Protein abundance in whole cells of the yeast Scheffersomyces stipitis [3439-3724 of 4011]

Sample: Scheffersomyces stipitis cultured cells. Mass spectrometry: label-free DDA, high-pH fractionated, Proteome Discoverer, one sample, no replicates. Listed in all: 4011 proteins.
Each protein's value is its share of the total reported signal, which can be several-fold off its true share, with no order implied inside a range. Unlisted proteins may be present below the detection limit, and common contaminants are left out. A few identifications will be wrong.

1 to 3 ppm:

| gene name | accession | protein |
| --- | --- | --- |
| ADR1.1 | A3GGH6 | Protein similar to protein that controls the expression of ADH2, peroxisomal protein genes, and genes required for ethanol, glycerol, and fatty acid utilization |
| AKR2 | A3LTR1 | Aldo/keto reductase |
| ALG13 | A3LX82 | UDP-N-acetylglucosamine transferase subunit ALG13 |
| ANT1 | A3LQK5 | ADP/ATP carrier protein |
| ATG13 | A3LQY1 | Autophagy-related protein 13 |
| AVT7 | A3LN92 | Vacuolar amino acid transporter 7 |
| BEM12 | A3LQH8 | Bud emergence mediator |
| BGL7 | A3LVI7 | Beta-glucosidase |
| BRN1 | A3GFA1 | BaRreN |
| CDH1 | A3LMW8 | Substrate-specific activator of APC-dependent proteolysis |
| CEF1 | A3LXY3 | Cation efflux family protein |
| COA3 | A3LWK1 | Cytochrome c oxidase assembly factor 3, mitochondrial |
| CPH2 | A3LUS6 | BHLH DNA-binding protein that promotes hyphal development |
| DAL81 | A3LXR5 | Fungal specific transcription factor |
| DEP1 | A3LT58 | Regulator of phospholipid metabolism |
| ENP3 | A3LS92 | Phosphodiesterase putative nucleotide pyrophosphatase |
| ESC2 | A3LQF7 | Protein involved in silencing Suppressor of Exocyst Mutations |
| EXG1 | A3LRB0 | Exo-1,3-beta-glucanase |
| FAA25 | A3LT24 | Long-chain fatty acid CoA ligase |
| FET3 | A3LZE5 | Multicopper oxidase |
| FMT1 | A3GH60 | Methionyl-tRNA transformylase |
| FST2 | A3LPV4 | Fungal transcriptional regulatory protein |
| FTH2 | A3M0G3 | Potential iron permease membrane protein |
| GAP1.4 | A3LZA0 | General amino acid permease |
| GCP1 | A3LSU5 | Glutamated carboxypeptidase |
| GST1 | A3LPY2 | Glutathione S-transferase |
| HAL9 | A3LZA3 | Fungal Zn2Cys6 Cluster domain |
| KRE11 | A3GFY1 | KRE11-like protein |
| KSF5 | A3GF82 | Polysialic acid capsule expression protein |
| LOT5 | A3LX72 | Protein LOT5 |
| MDM12 | A3LWH1 | Mitochondrial distribution and morphology protein 12 |
| MNN41 | A3LRP4 | Regulator of cell wall mannosyl phosphorylation |
| MOB1 | A3LTH0 | Completion of mitosis and maintenance of ploidy |
| MRS2.2 | A3LV64 | Magnesium transporter |
| MSB1 | A3LX57 | Polarity establishment and bud formation protein |
| NAF2.2 | A3LXX2 | Zn_clus Fungal Zn(2)-Cys(6) binuclear cluster domain |
| NTE1 | A3LYZ4 | Lysophospholipase NTE1 |
| O00762ups | O00762ups | Ubiquitin-conjugating enzyme E2 C (Chain 1-179, N-terminal His tag)- Homo sapiens (Human) |
| PDT1 | A3GFZ8 | Predicted phosphatidyl synthase |
| PICST_18155 | A3LR37 | Uncharacterized protein |
| PICST_28136 | A3GF67 | Uncharacterized protein |
| PICST_28706 | A3GGR4 | Membrane signaling protein |
| PICST_28803 | A3GH03 | Uncharacterized protein |
| PICST_29131 | A3GHW6 | Pre-mRNA-splicing factor CWC15 |
| PICST_29234 | A3GI63 | EAF domain-containing protein |
| PICST_29306 | A3GID3 | MATE efflux family protein |
| PICST_29411 | A3LMZ9 | Flavin_Reduct domain-containing protein |
| PICST_29522 | A3LNA4 | Uncharacterized protein |
| PICST_29837 | A3LP64 | Uncharacterized protein |
| PICST_29990 | A3LPL7 | RNA splicing factor |
| PICST_30208 | A3LQ71 | Uncharacterized protein |
| PICST_30470 | A3LQW2 | Uncharacterized protein |
| PICST_30506 | A3LQZ6 | COG2 domain-containing protein |
| PICST_30809 | A3LRU0 | Vitamin B6 transporter TPN1 |
| PICST_30926 | A3LS52 | Uncharacterized protein |
| PICST_30977 | A3LSA1 | Zn(2)-C6 fungal-type domain-containing protein |
| PICST_31264 | A3LT29 | Cell morphogenesis, cytoskeletal regulation and bud formation |
| PICST_31354 | A3LTC1 | Uncharacterized protein |
| PICST_31371 | A3LTD8 | ATP_bind_3 domain-containing protein |
| PICST_31465 | A3LTM7 | Uncharacterized protein |
| PICST_31495 | A3LTQ8 | NADH:quinone oxidoreductase |
| PICST_32114 | A3LVG3 | Uncharacterized protein |
| PICST_32162 | A3LVL0 | Uncharacterized protein |
| PICST_32199 | A3LVP6 | BRCT domain-containing protein |
| PICST_32299 | A3LVZ7 | Uncharacterized protein |
| PICST_32313 | A3LW12 | Matrin-type domain-containing protein |
| PICST_32786 | A3LXE2 | CinA-like protein |
| PICST_32871 | A3LXN1 | SAB domain-containing protein |
| PICST_32992 | A3LXZ4 | Transcription regulator LGE1 helical region domain-containing protein |
| PICST_33311 | A3LYV1 | CLP1_P domain-containing protein |
| PICST_33361 | A3LYZ7 | Protein serine/threonine kinase activity |
| PICST_33458 | A3LZ92 | Uncharacterized protein |
| PICST_33805 | A3M069 | Uncharacterized protein |
| PICST_34508 | A3GH73 | Nodulin-like domain-containing protein |
| PICST_36305 | A3LVK0 | Bac_luciferase domain-containing protein |
| PICST_36839 | A3LYC9 | Uncharacterized protein |
| PICST_37090 | A3LZL8 | Thioredoxin domain-containing protein |
| PICST_38498 | A3GEV4 | Translin |
| PICST_38956 | A3GGZ1 | PRK domain-containing protein |
| PICST_39586 | A3GHR7 | DUF605-domain-containing protein |
| PICST_40526 | A3LQE0 | Sterol uptake control protein 2 |
| PICST_42499 | A3LQF8 | Uncharacterized protein |
| PICST_42613 | A3LQL7 | SET domain-containing protein |
| PICST_43511 | A3LS30 | Phytanoyl-CoA dioxygenase |
| PICST_43582 | A3LSB4 | Uncharacterized protein |
| PICST_43666 | A3LS54 | UBX domain-containing protein |
| PICST_44285 | A3LRI1 | Regulator of V-ATPase in vacuolar membrane protein 2 |
| PICST_45639 | A3LUB8 | Protein kinase domain-containing protein |
| PICST_46178 | A3LUU0 | AB hydrolase-1 domain-containing protein |
| PICST_46376 | A3LUQ3 | RING-type E3 ubiquitin transferase |
| PICST_47344 | A3LW59 | Cell cycle control protein |
| PICST_47989 | A3LWV4 | EXS domain-containing protein |
| PICST_48188 | A3LXE4 | Uncharacterized protein |
| PICST_49214 | A3LYN0 | BZIP domain-containing protein |
| PICST_49415 | A3LYP2 | C2H2-type domain-containing protein |
| PICST_50092 | A3LZH7 | Anaphase-promoting complex subunit 4 |
| PICST_51421 | A3GF10 | SBE2/SBE22 middle domain-containing protein |
| PICST_51634 | A3GGW8 | PRKCSH domain-containing protein |
| PICST_51842 | A3GFL0 | Uncharacterized protein |
| PICST_52114 | A3GG64 | Mitochondrial morphogenesis protein SLD7 |
| PICST_52814 | A3GGT1 | Uncharacterized protein |
| PICST_52988 | A3GH76 | CAP-Gly domain-containing protein |
| PICST_53424 | A3GH72 | CTLH domain-containing protein |
| PICST_53654 | A3GH33 | DUF2013 domain-containing protein |
| PICST_53682 | A3GHC7 | Cell cycle control protein |
| PICST_53802 | A3GHL7 | Metal homeostatis protein BSD2 |
| PICST_54329 | A3LMU9 | Putative S-adenosylmethionine-dependent methyltransferase of the seven beta-strand family |
| PICST_54896 | A3LNQ3 | Non-structural maintenance of chromosomes element 1 homolog |
| PICST_55466 | A3LN63 | Uncharacterized protein |
| PICST_56033 | A3LQ90 | pH-response regulator protein palA/RIM20 |
| PICST_56161 | A3LMT2 | TrmE-type G domain-containing protein |
| PICST_56179 | A3LNL2 | Pre-mRNA-splicing factor CWC2 |
| PICST_56294 | A3LNE1 | Uncharacterized protein |
| PICST_56833 | A3LRB8 | Fungal_trans domain-containing protein |
| PICST_57033 | A3LRX9 | Glycerophosphocholine acyltransferase 1 |
| PICST_57812 | A3LR07 | Histone deacetylase |
| PICST_58602 | A3LTQ6 | MINDY_DUB domain-containing protein |
| PICST_59093 | A3LU40 | Signalosome complex subunit 2 |
| PICST_60431 | A3LWJ8 | Sorting nexin 8/Mvp1 BAR domain-containing protein |
| PICST_60976 | A3LWK7 | Uncharacterized protein |
| PICST_62290 | A3LXD3 | N-acetylglucosamine-induced protein 1 |
| PICST_62621 | A3LXW1 | N-acetyltransferase domain-containing protein |
| PICST_62764 | A3LX71 | Protein putatively involved in cell wall biogenesis and architecture |
| PICST_63672 | A3LYP9 | Uncharacterized protein |
| PICST_64361 | A3LZP3 | Zn(2)-C6 fungal-type domain-containing protein |
| PICST_64548 | A3M0M4 | Telomere_reg-2 domain-containing protein |
| PICST_66811 | A3LN76 | Uncharacterized protein |
| PICST_67022 | A3LPQ3 | Kinesin-like protein |
| PICST_67669 | A3LUB0 | Serine/threonine protein kinase |
| PICST_68080 | A3LXI2 | PCI domain-containing protein |
| PICST_68148 | A3LY09 | Microtubule-associated protein |
| PICST_68153 | A3LY27 | Ras GTPase-activating-like protein |
| PICST_68156 | A3LY30 | Uncharacterized protein |
| PICST_68472 | A3M035 | Uncharacterized protein |
| PICST_71926 | A3LTL0 | Secretory component protein SHR3 |
| PICST_72879 | A3LXE5 | Lipase/thioesterase |
| PICST_73373 | A3LXT8 | Kinesin-like protein |
| PICST_75429 | A3GIA0 | Uncharacterized protein |
| PICST_76656 | A3LSM4 | mitogen-activated protein kinase kinase kinase |
| PICST_77444 | A3LSW2 | RING-type domain-containing protein |
| PICST_80898 | A3GHI0 | Altered inheritance of mitochondria protein 6 |
| PICST_81173 | A3GHV5 | Nicotinate-nucleotide adenylyltransferase |
| PICST_81447 | A3LPG1 | UDENN domain-containing protein |
| PICST_81679 | A3LPE8 | Arrestin_N domain-containing protein |
| PICST_82031 | A3LQP5 | PH domain-containing protein |
| PICST_82184 | A3LQ13 | MYND-type domain-containing protein |
| PICST_82482 | A3LSF7 | SPS-sensor serine protease component SSY5 |
| PICST_82497 | A3LRD0 | CYCLIN domain-containing protein |
| PICST_83286 | A3LT13 | Serine/threonine protein kinase |
| PICST_85046 | A3LZF1 | Uncharacterized protein |
| PICST_86162 | A3GGF7 | CWH43-like N-terminal domain-containing protein |
| PICST_86494 | A3GF31 | Uncharacterized protein |
| PICST_87538 | A3LNZ0 | Uncharacterized protein |
| PICST_88548 | A3LS97 | 1,3-beta-glucanosyltransferase |
| PICST_89961 | A3LW32 | Uncharacterized protein |
| PLB1 | A3LS18 | Lysophospholipase |
| POS5 | A3GHN0 | Protein involved in oxidative stress |
| PPR2 | A3LY86 | Serine/threonine kinase |
| RAD18 | A3LV38 | DNA repair protein and ATPase |
| RAD26 | A3LSJ3 | DNA dependent ATPase |
| RAD5 | A3LMX5 | ATPase/DNA helicase |
| RAM2 | A3LQ88 | Protein farnesyltransferase / geranylgeranyltransferase type I alpha subunit |
| RBD2 | A3LPD2 | Rhomboid domain-containing protein |
| RBP5 | A3M0E5 | DNA-binding proteins Bright/BRCAA1/RBP1 and related proteins containing BRIGHT domain |
| RPC31 | A3LR04 | DNA-directed RNA polymerase III subunit |
| RSM22 | A3GFX7 | Mitochondrial ribosome small subunit component |
| SEF2 | A3LZ73 | Putative transcription factor |
| SIP3 | A3LXL8 | Snf1p protein-interacting protein |
| SIR2 | A3GHS5 | NAD-dependent histone deacetylase |
| SMI1.1 | A3LRZ2 | Protein involved in (1,3)-beta-glucan synthesis |
| SNT2 | A3GF32 | Hypothetical PHD type zinc finger protein with BAH domain-containing protein |
| SPS22 | A3LXZ8 | Short-chain dehydrogenase/reductase (SDR) family protein |
| STB4 | A3LVN9 | STB4 binds Sin3p in two-hybrid assay |
| STD1 | A3GEU7 | Transcription factor |
| TAF67 | A3LTI3 | TFIID subunit (TBP-associated factor) |
| TEL1 | A3LT76 | Serine/threonine-protein kinase Tel1 |
| TSC2 | A3GF83 | Tuberous sclerosis 2 protein homolog |
| USV1 | A3LXT5 | Up in starvation |
| VSP71 | A3GG81 | Predicted BBOX Zn-finger protein |
| YAE1 | A3LWJ7 | Protein YAE1 |
| ZRG17 | A3GF48 | Zinc-regulated protein |

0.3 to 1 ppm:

| gene | accession | name |
| --- | --- | --- |
| AMS1 | A3LTI7 | Glycoside hydrolase, family 38 vacuolar alpha mannosidase |
| ATG21 | A3LXK6 | Autophagy-related protein 21 |
| BUL1 | A3GGA7 | Ubiquitination pathway protein |
| DGP3 | A3GHR3 | Vacuolar diacylglycerol pyrophosphate phosphatase |
| EMC37 | A3LTM0 | Gamma-glutamyltransferase |
| FST12 | A3GGI0 | Zinc finger transcription factor of the Zn(2)-Cys(6) binuclear cluster domain type |
| HNT2 | A3LQ09 | Diadenosine polyphosphate hydrolase |
| INO1 | A3GI74 | Inositol-3-phosphate synthase (Myo-inositol-1-phosphate synthase) (MI-1-P synthase) (IPS) |
| IPM1 | A3GFP1 | Pex24p Integral peroxisomal membrane peroxin |
| MAL9 | A3GIC0 | Alpha-D-glucosidase (Maltase) ( alpha-amylase) (MALT) (MAZS) |
| MCH2.1 | A3LWR1 | Monocarboxylate transporter |
| MCM1 | A3LWF0 | Transcription factor of the MADS box family |
| MGS1 | A3LXJ6 | DNA-dependent ATPase MGS1 (Maintenance of genome stability protein 1) DNA-directed DNA polymerase ATPase |
| MPT5 | A3GI20 | Protein necessary for high temperature growth |
| MSC2 | A3GEZ3 | Meiotic Sister-Chromatid recombination transmembrane protein (Putative) showing some protein similarity to Zrc1p and Cot1p |
| NPR3 | A3LYV8 | Nitrogen permease regulator 3 |
| P02787ups | P02787ups | Serotransferrin (Chain 20-698) |
| PAC1 | A3LNI7 | Nuclear distribution protein PAC1 |
| PCL7 | A3GFL5 | Cyclin like protein interacting with PHO85 |
| PEA3 | A3LPD1 | Phosphatidylinositol-4-phosphate 5-kinase and related FYVE finger-containing proteins Signal transduction mechanisms |
| PICST_13009 | A3LU98 | Wbp11/ELF5/Saf1 N-terminal domain-containing protein |
| PICST_15898 | A3LNY7 | Putative GTPase activating protein |
| PICST_29242 | A3GI70 | Uncharacterized protein |
| PICST_29618 | A3LNK0 | Uncharacterized protein |
| PICST_29947 | A3LPH5 | Uncharacterized protein |
| PICST_29948 | A3LPH6 | DUF3844 domain-containing protein |
| PICST_30021 | A3LPP1 | Peptidyl-tRNA hydrolase |
| PICST_30078 | A3LPU7 | Uncharacterized protein |
| PICST_30104 | A3LPX3 | Kinesin-like protein |
| PICST_30336 | A3LQJ2 | Unnamed protein product |
| PICST_30676 | A3LRG1 | Oligopeptide transporter |
| PICST_30893 | A3LS20 | Vacuolar ATPase assembly protein VMA22 |
| PICST_30911 | A3LS38 | UBIQUITIN_CONJUGAT_2 domain-containing protein |
| PICST_31267 | A3LT32 | Acyl-CoA thioesterase |
| PICST_31363 | A3LTD0 | Uncharacterized protein |
| PICST_31589 | A3LTZ5 | Uncharacterized protein |
| PICST_31924 | A3LUX7 | Uncharacterized protein |
| PICST_32294 | A3LVZ1 | Uncharacterized protein |
| PICST_32597 | A3LWV0 | Uncharacterized protein |
| PICST_32946 | A3LXU8 | DUF1776-domain-containing protein |
| PICST_34629 | A3GHT4 | Protein YIP |
| PICST_34921 | A3LNJ7 | MRC1 domain-containing protein |
| PICST_35246 | A3LQ91 | Pre-mRNA splicing factor CEF1 |
| PICST_35740 | A3LSR6 | Uncharacterized protein |
| PICST_36313 | A3LVL6 | Uncharacterized protein |
| PICST_39422 | A3GHX2 | Membrane protein TMS1 |
| PICST_39512 | A3GH43 | RWD domain-containing protein |
| PICST_39888 | A3GHP1 | Putative GTP-binding protein engB |
| PICST_40230 | A3GIA3 | Uncharacterized protein |
| PICST_41744 | A3LMW5 | V-SNARE coiled-coil homology domain-containing protein |
| PICST_42853 | A3LSJ8 | Uncharacterized protein |
| PICST_42907 | A3LRT6 | Vps41 beta-propeller domain-containing protein |
| PICST_45166 | A3LTA1 | DUF1992 domain-containing protein |
| PICST_45492 | A3LU48 | PHD domain-containing protein |
| PICST_45688 | A3LTU5 | Pyr_redox_2 domain-containing protein |
| PICST_46142 | A3LW57 | CTP_transf_like domain-containing protein |
| PICST_47673 | A3LYB0 | Multicopy suppressor of clathrin deficiency |
| PICST_48836 | A3LWZ1 | DUF1479 domain protein |
| PICST_49716 | A3LYT7 | J domain-containing protein |
| PICST_50222 | A3M0F5 | Cytochrome c oxidase-assembly factor COX23, mitochondrial |
| PICST_51621 | A3GET3 | PfkB domain-containing protein |
| PICST_51927 | A3GF09 | Pre-mRNA-splicing factor SYF1 |
| PICST_52018 | A3GGR6 | TYR_PHOSPHATASE_2 domain-containing protein |
| PICST_53514 | A3GIC1 | SGNH_hydro domain-containing protein |
| PICST_54126 | A3LPN9 | Uncharacterized protein |
| PICST_54978 | A3LNB6 | Sensitive to high expression protein 9, mitochondrial |
| PICST_55636 | A3LQ19 | Uncharacterized protein |
| PICST_56107 | A3LQ12 | U-box domain-containing protein |
| PICST_56142 | A3LP58 | TMEM14-domain-containing protein |
| PICST_56221 | A3LQ45 | Uncharacterized protein |
| PICST_56436 | A3LPF2 | C2 NT-type domain-containing protein |
| PICST_56779 | A3LRL6 | Peroxisomal membrane protein PEX25 |
| PICST_57813 | A3LS39 | Amino_oxidase domain-containing protein |
| PICST_58312 | A3LUG9 | DUF155 domain-containing protein |
| PICST_58324 | A3LTZ9 | Arrestin C-terminal-like domain-containing protein |
| PICST_59274 | A3LU16 | Uncharacterized protein |
| PICST_59290 | A3LSV7 | Nucleoside transporter FUN26 |
| PICST_59570 | A3LUJ8 | Uncharacterized protein |
| PICST_59682 | A3LU08 | DUF2433 domain-containing protein |
| PICST_60589 | A3LV19 | Uncharacterized protein |
| PICST_62196 | A3LX01 | NEDD8-activating enzyme E1 regulatory subunit |
| PICST_62209 | A3LXM1 | DUF3074 domain-containing protein |
| PICST_64239 | A3LZV1 | Peroxisomal biogenesis factor 8 |
| PICST_65933 | A3LXN5 | RING-type domain-containing protein |
| PICST_66612 | A3GHH2 | Uncharacterized protein |
| PICST_66614 | A3GHH6 | USO2 intracellular protein-like protein transport |
| PICST_68242 | A3LYN1 | Zonadhesin-like protein |
| PICST_70293 | A3LPC0 | Protein YIF1 |
| PICST_74165 | A3M025 | Methyltranfer_dom domain-containing protein |
| PICST_80147 | A3GGV3 | Mitochondrial group I intron splicing factor CCM1 |
| PICST_83107 | A3LTA5 | FtsJ domain-containing protein |
| PICST_84114 | A3LVR7 | Glycerophosphocholine phosphodiesterase |
| PICST_87387 | A3LQ64 | CULLIN_2 domain-containing protein |
| PICST_89641 | A3LV63 | Protein kinase domain-containing protein |
| PICST_90139 | A3LY07 | TBC domain protein |
| PPR1 | A3LNP4 | Fungal specific transcription factor |
| PSK1 | A3LQI1 | Ribosomal protein S6 kinase and related proteins |
| PXA2 | A3LPP7 | Peroxisomal long-chain fatty acid import protein 1 (Peroxisomal ABC transporter 2) |
| RBM25 | A3LZ68 | Probable RNA-binding protein |
| RIM8 | A3GFB2 | pH-response regulator protein |
| RNN1 | A3GH61 | RNA polymerase I transcription factor |
| SKY2 | A3LTY0 | Serine kinase that phosphoryates SR family splicing factors |
| SLN1 | A3LXS9 | Histidine kinase osmosensor Osmolarity two-component system protein SLN1 |
| TRM1 | A3M0D5 | RNA methyltransferase tRNA(M5U54)methyltransferase |
| UFO1 | A3GG13 | F-box ubiquitin ligase |